SCO2780 – Secreted protein in Streptomyces coelicolor

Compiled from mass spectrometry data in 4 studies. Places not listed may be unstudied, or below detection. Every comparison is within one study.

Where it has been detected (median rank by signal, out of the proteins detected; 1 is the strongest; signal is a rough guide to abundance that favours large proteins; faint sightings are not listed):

cultured cells — #350 of 1900 (4 studies, 58 to 510)

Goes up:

Streptomyces coelicolor colonies grown on SFM agar; strain 2H1A vs wild type: 1.6-fold (n=3)
Streptomyces coelicolor colonies grown on SFM agar; strain 2H1I vs wild type: 1.6-fold (n=3)

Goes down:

Streptomyces coelicolor colonies grown on SFM agar; strain 9H1A vs wild type: 1.7-fold (n=3)